# Cricetulus griseus I79_018809 – Heterogeneous nuclear ribonucleoprotein M [G3I5Q4]

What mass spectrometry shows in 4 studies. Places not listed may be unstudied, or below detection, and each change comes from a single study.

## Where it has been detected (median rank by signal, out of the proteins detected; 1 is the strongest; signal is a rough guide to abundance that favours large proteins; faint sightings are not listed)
- CHO-K1GS cells; no. 53 of 4700 (1 study)
- CHO-K1 cells; no. 230 of 4400 (3 studies, 180 to 540)

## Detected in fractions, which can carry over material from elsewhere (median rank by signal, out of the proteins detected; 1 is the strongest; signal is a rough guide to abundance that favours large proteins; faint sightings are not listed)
- CHO cells, subcellular fractions pooled; no. 310 of 4600 (1 study)